Title: LOC100285843 Probable 6-phosphogluconolactonase in Zea mays [B6UAK0]

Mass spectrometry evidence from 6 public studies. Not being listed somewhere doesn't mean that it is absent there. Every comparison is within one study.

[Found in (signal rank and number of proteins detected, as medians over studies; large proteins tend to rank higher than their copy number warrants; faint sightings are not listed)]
  leaf; #430 of 1500 (3 studies, 260 to 530)
  leaf (Zea mays with Bipolaris maydis); #360 of 680 (1 study)
  root; #670 of 1600 (2 studies, 630 to 720)

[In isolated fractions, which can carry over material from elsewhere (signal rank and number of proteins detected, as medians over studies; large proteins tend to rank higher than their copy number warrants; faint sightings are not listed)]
  leaf, depleted of abundant proteins; #190 of 2100 (1 study)